Proteins of extracellular vesicles isolated from human breast milk

Extracellular vesicles (EVs) are small membrane-bound particles that cells release and that carry proteins and RNAs between cells. Here EVs were isolated from human breast milk, digested with trypsin and measured by data-independent acquisition mass spectrometry (SWATH-MS). The search used a combined human and bovine protein database so that human and cow milk EVs could be compared through shared peptides.

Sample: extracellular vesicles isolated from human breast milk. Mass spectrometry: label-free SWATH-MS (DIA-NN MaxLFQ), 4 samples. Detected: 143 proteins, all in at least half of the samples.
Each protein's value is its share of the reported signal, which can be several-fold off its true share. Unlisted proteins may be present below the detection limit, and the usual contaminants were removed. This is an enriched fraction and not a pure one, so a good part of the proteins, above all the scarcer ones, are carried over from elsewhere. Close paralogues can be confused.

Beta-casein (CSN2): 15%, usual location: secreted; Lactotransferrin (LTF): 12%, usual location: secreted and cytoplasmic granule; Kappa-casein (CSN3): 12%, usual location: secreted; Alpha-S1-casein (CSN1S1): 11%, usual location: secreted; Lactadherin (MFGE8): 5.2%, usual location: membrane and secreted; Butyrophilin subfamily 1 member A1 (BTN1A1): 4.9%, usual location: membrane and secreted; Fatty acid synthase (FASN): 2.7%, usual location: cytoplasm and melanosome; Galectin-3-binding protein (LGALS3BP): 2.6%, usual location: secreted and extracellular space; Bile salt-activated lipase (CEL): 2.3%, usual location: secreted; Xanthine dehydrogenase/oxidase (XDH): 2.3%, usual location: cytoplasm and peroxisome; Immunoglobulin heavy constant alpha 1 (IGHA1): 2%, usual location: secreted and cell membrane; Perilipin-2 (PLIN2): 1.6%, usual location: membrane and lipid droplet; Mucin-1 (MUC1): 1.4%, usual location: apical cell membrane and secreted; Lysozyme C (LYZ): 1.4%, usual location: secreted; Alpha-lactalbumin (LALBA): 1.3%, usual location: secreted; Immunoglobulin J chain (JCHAIN): 1.1%, usual location: secreted.
Immunoglobulin kappa constant (IGKC): 1.1%, usual location: secreted and cell membrane; CD59 glycoprotein (CD59): 1.1%, usual location: cell membrane and secreted; CD81 antigen (CD81): 1%, usual location: cell membrane and basolateral cell membrane; Polymeric immunoglobulin receptor (PIGR): 0.92%, usual location: cell membrane and secreted; Stomatin (STOM): 0.91%, usual location: cell membrane and cytoplasm; Mucin-4 (MUC4): 0.84%, usual location: cell membrane and secreted; Platelet glycoprotein 4 (CD36): 0.83%, usual location: cell membrane and membrane raft; Syntenin-1 (SDCBP): 0.82%, usual location: cell junction and focal adhesion; Immunoglobulin heavy constant mu (IGHM): 0.66%, usual location: secreted and cell membrane; Apolipoprotein B-100 (APOB): 0.56%, usual location: cytoplasm and secreted; Clusterin (CLU): 0.55%, usual location: secreted and cytoplasm; CD9 antigen (CD9): 0.53%, usual location: cell membrane and membrane; Lipid transferase CIDEA (CIDEA): 0.48%, usual location: lipid droplet and nucleus; Immunoglobulin heavy constant alpha 2 (IGHA2): 0.47%, usual location: secreted and cell membrane; Fatty acid-binding protein, heart (FABP3): 0.35%, usual location: cytoplasm; Folate receptor alpha (FOLR1): 0.33%, usual location: cell membrane and apical cell membrane.
Lipoprotein lipase (LPL): 0.32%, usual location: cell membrane and secreted; Immunoglobulin lambda-like polypeptide 5 (IGLL5/IGLC2/IGLC3): 0.32%, usual location: secreted; Sclerostin domain-containing protein 1 (SOSTDC1): 0.3%, usual location: secreted; Broad substrate specificity ATP-binding cassette transporter ABCG2 (ABCG2): 0.3%, usual location: cell membrane and apical cell membrane; C4b-binding protein alpha chain (C4BPA): 0.28%, usual location: secreted; Large ribosomal subunit protein uL4 (RPL4): 0.26%, usual location: cytoplasm; CD63 antigen (CD63): 0.25%, usual location: cell membrane and lysosome; Chordin-like protein 2 (CHRDL2): 0.19%, usual location: secreted and cytoplasm; Monocyte differentiation antigen CD14 (CD14): 0.16%, usual location: cell membrane and secreted; Toll-like receptor 2 (TLR2): 0.14%, usual location: membrane and cytoplasmic vesicle; Large ribosomal subunit protein uL30 (RPL7): 0.14%, usual location: cytoplasm; Apolipoprotein E (APOE): 0.14%, usual location: secreted and extracellular space; Perilipin-3 (PLIN3): 0.13%, usual location: lipid droplet and endosome membrane; Plasma membrane ascorbate-dependent reductase CYBRD1 (CYBRD1): 0.13%, usual location: cell membrane and apical cell membrane; G-protein coupled receptor family C group 5 member B (GPRC5B): 0.13%, usual location: cell membrane and cytoplasmic vesicle membrane; Large ribosomal subunit protein eL6 (RPL6): 0.12%, usual location: cytoplasm and cytosol.
Sodium-dependent phosphate transport protein 2B (SLC34A2): 0.12%, usual location: apical cell membrane; Fibronectin (FN1): 0.12%, usual location: secreted and extracellular space; Olfactomedin-4 (OLFM4): 0.11%, usual location: secreted and extracellular space; Large ribosomal subunit protein uL29 (RPL35): 0.094%, usual location: cytoplasm; Large ribosomal subunit protein eL13 (RPL13): 0.088%, usual location: cytoplasm; Synaptosomal-associated protein 23 (SNAP23): 0.076%, usual location: cell membrane and synapse; Podocalyxin (PODXL): 0.073%, usual location: apical cell membrane and cell projection; Lanosterol synthase (LSS): 0.067%, usual location: endoplasmic reticulum; Apolipoprotein A-I (APOA1): 0.065%, usual location: secreted; 2',3'-cyclic-nucleotide 3'-phosphodiesterase (CNP): 0.059%, usual location: membrane and melanosome; Exocyst complex component 1 (EXOC1): 0.059%, usual location: midbody and midbody ring; EH domain-containing protein 4 (EHD4): 0.055%, usual location: early endosome membrane and recycling endosome membrane; Aminopeptidase N (ANPEP): 0.054%, usual location: cell membrane; Fatty acid CoA ligase Acsl3 (ACSL3): 0.051%, usual location: mitochondrion and peroxisome; Golgi-associated plant pathogenesis-related protein 1 (GLIPR2): 0.048%, usual location: Golgi; Ras-related protein Rab-10 (RAB10): 0.047%, usual location: cytoplasmic vesicle membrane and Golgi.
Large ribosomal subunit protein eL21 (RPL21): 0.047%, usual location: cytoplasm and cytosol; Guanine nucleotide-binding protein subunit alpha-13 (GNA13): 0.042%, usual location: cell membrane and melanosome; Complement C3 (C3): 0.042%, usual location: secreted and cell surface; Programmed cell death 6-interacting protein (PDCD6IP): 0.041%, usual location: cytoplasm and cytosol; Tyrosine-protein kinase Lyn (LYN): 0.039%, usual location: cell membrane and nucleus; Syntenin-2 (SDCBP2): 0.036%, usual location: cytoplasm and nucleus; Immunoglobulin heavy variable 3-30 (IGHV3-30/IGHV3-33/IGHV3-30-3/…): 0.036%, usual location: secreted and cell membrane; Ras-related protein Rab-1A (RAB1A): 0.033%, usual location: Golgi and endoplasmic reticulum; Peptidyl-prolyl cis-trans isomerase A (PPIA): 0.032%, usual location: cytoplasm and secreted; ADP-ribosylation factor 4 (ARF4): 0.032%, usual location: Golgi and membrane; Macrophage mannose receptor 1 (MRC1): 0.032%, usual location: endosome membrane and cell membrane; Probable cation-transporting ATPase 13A4 (ATP13A4): 0.031%, usual location: early endosome membrane and late endosome membrane; Alpha-1-antichymotrypsin (SERPINA3): 0.031%, usual location: secreted; Guanine nucleotide-binding protein G(q) subunit alpha (GNAQ): 0.031%, usual location: cell membrane and Golgi; Complement C4-A (C4A/C4B): 0.031%, usual location: secreted and synapse; Fructose-bisphosphate aldolase A (ALDOA): 0.03%, usual location: cytoplasm and myofibril.
Fibrinogen beta chain (FGB): 0.03%, usual location: secreted; CD82 antigen (CD82): 0.029%, usual location: cell membrane and cytoplasmic vesicle; Sodium/glucose cotransporter 1 (SLC5A1): 0.029%, usual location: apical cell membrane; Acid sphingomyelinase-like phosphodiesterase 3b (SMPDL3B): 0.027%, usual location: secreted and cell membrane; Synaptic vesicle membrane protein VAT-1 homolog (VAT1): 0.023%, usual location: cytoplasm and mitochondrion; Tenascin (TNC): 0.023%, usual location: secreted and extracellular space; Long-chain-fatty-acid--CoA ligase 1 (ACSL1): 0.023%, usual location: mitochondrion and peroxisome; Histone H4 (H4C1): 0.023%, usual location: nucleus and chromosome; Fibrinogen alpha chain (FGA): 0.022%, usual location: secreted; Prominin-1 (PROM1): 0.022%, usual location: apical cell membrane and cell projection; Plasma membrane calcium-transporting ATPase 2 (ATP2B2): 0.021%, usual location: cell membrane and synapse; Solute carrier family 15 member 2 (SLC15A2): 0.02%, usual location: apical cell membrane and cytoplasmic vesicle; Major vault protein (MVP): 0.02%, usual location: cytoplasm and nucleus; Neutral amino acid transporter B(0) (SLC1A5): 0.02%, usual location: cell membrane and melanosome; Ras-related protein Rab-35 (RAB35): 0.019%, usual location: cell membrane and membrane; Ras-related protein Rab-14 (RAB14): 0.018%, usual location: recycling endosome and early endosome membrane.
Syntaxin-binding protein 2 (STXBP2): 0.018%; Glutathione hydrolase 1 proenzyme (GGT1): 0.017%, usual location: cell membrane; Aldo-keto reductase family 1 member C3 (AKR1C3): 0.017%, usual location: cytoplasm; Ras-related protein Rab-2A (RAB2A): 0.016%, usual location: endoplasmic reticulum and melanosome; Fibrinogen gamma chain (FGG): 0.015%, usual location: secreted; Voltage-gated chloride channel TMC4 (TMC4): 0.015%, usual location: membrane; Ras-related protein Rab-7a (RAB7A): 0.015%, usual location: cytoplasmic vesicle and phagosome membrane; ATP-citrate synthase (ACLY): 0.015%, usual location: cytoplasm and cytosol; Tyrosine-protein kinase Yes (YES1): 0.014%, usual location: cell membrane and cytoplasm; 14-3-3 protein beta/alpha (YWHAB): 0.014%, usual location: cytoplasm and melanosome; Tubulin alpha-1B chain (TUBA1B/TUBA1A/TUBA1C): 0.013%, usual location: cytoplasm and cytoskeleton; Glutamine--fructose-6-phosphate aminotransferase [isomerizing] 1 (GFPT1): 0.012%; Ras GTPase-activating-like protein IQGAP1 (IQGAP1): 0.012%, usual location: cell membrane and nucleus; Neuronal membrane glycoprotein M6-b (GPM6B): 0.012%, usual location: cell membrane; Dehydrogenase/reductase SDR family member 1 (DHRS1): 0.011%, usual location: endoplasmic reticulum; Arrestin domain-containing protein 1 (ARRDC1): 0.011%, usual location: cell membrane.
Syntaxin-3 (STX3): 0.011%, usual location: apical cell membrane and nucleus; Heat shock protein 75 kDa, mitochondrial (TRAP1): 0.011%, usual location: mitochondrion; Acetyl-coenzyme A synthetase, cytoplasmic (ACSS2): 0.011%, usual location: cytoplasm and cytosol; Ras-related protein R-Ras2 (RRAS2): 0.01%, usual location: cell membrane and Golgi; Pyruvate kinase PKM (PKM): 0.01%, usual location: cytoplasm and nucleus; Cytoplasmic dynein 1 heavy chain 1 (DYNC1H1): 0.0099%, usual location: cytoplasm and cytoskeleton; 6-phosphogluconate dehydrogenase, decarboxylating (PGD): 0.0098%, usual location: cytoplasm; Transmembrane 9 superfamily member 2 (TM9SF2): 0.0091%, usual location: endosome membrane and Golgi; WW domain-binding protein 2 (WBP2): 0.0089%, usual location: cytoplasm and nucleus; GTPase NRas (NRAS/KRAS): 0.0087%, usual location: cell membrane and Golgi; Transmembrane channel-like protein 5 (TMC5): 0.0085%, usual location: membrane; Vacuolar protein sorting-associated protein 4A (VPS4A): 0.0081%, usual location: late endosome membrane and midbody; ADP-ribosylation factor 6 (ARF6): 0.0079%, usual location: cytoplasm and cytosol; Protein Niban 2 (NIBAN2): 0.0075%, usual location: cytoplasm and cytosol; Ras-related protein Ral-A (RALA): 0.0071%, usual location: cell membrane and cleavage furrow; HLA class I histocompatibility antigen, B alpha chain (HLA-B/HLA-C): 0.007%, usual location: cell membrane and endoplasmic reticulum.
Ras-related protein Rab-6A (RAB6A): 0.0065%, usual location: Golgi and cytoplasmic vesicle; HLA class I histocompatibility antigen, alpha chain E (HLA-E): 0.0064%, usual location: cell membrane and Golgi; SH3 domain-binding protein 4 (SH3BP4): 0.0063%, usual location: membrane and clathrin-coated pit; Charged multivesicular body protein 2a (CHMP2A): 0.0062%, usual location: late endosome membrane and nucleus; Charged multivesicular body protein 4b (CHMP4B): 0.0062%, usual location: cytoplasm and cytosol; Rho-related GTP-binding protein RhoG (RHOG): 0.006%, usual location: cell membrane; Ras-related protein R-Ras (RRAS): 0.0058%, usual location: cell membrane; 14-3-3 protein gamma (YWHAG): 0.0054%, usual location: cytoplasm and cytosol; Guanine nucleotide-binding protein G(i) subunit alpha-2 (GNAI2/GNAI3/GNAI1): 0.0046%, usual location: cytoplasm and cytoskeleton; Mannose-1-phosphate guanylyltransferase regulatory subunit alpha (GMPPA): 0.004%, usual location: cytoplasm; Acetoacetyl-CoA synthetase (AACS): 0.0032%, usual location: cytoplasm and cytosol; Ciliary neurotrophic factor receptor subunit alpha (CNTFR): 0.0025%, usual location: cell membrane; Nck-associated protein 1 (NCKAP1): 0.0024%, usual location: cell membrane and cell projection; Charged multivesicular body protein 6 (CHMP6): 0.0022%, usual location: endomembrane system and endosome membrane; Ras-related protein Rab-5B (RAB5B): 0.0019%, usual location: cell membrane and early endosome membrane.

Caseins and lactotransferrin lead the list. Vesicle markers such as CD81, CD9, CD63 and syntenin-1 appear alongside secretory immunoglobulin A components (IGHA1, J chain, polymeric immunoglobulin receptor). Milk fat globule membrane proteins such as butyrophilin, xanthine dehydrogenase and perilipin-2 are also abundant, and casein micelles and fat globule material commonly co-isolate with milk EVs.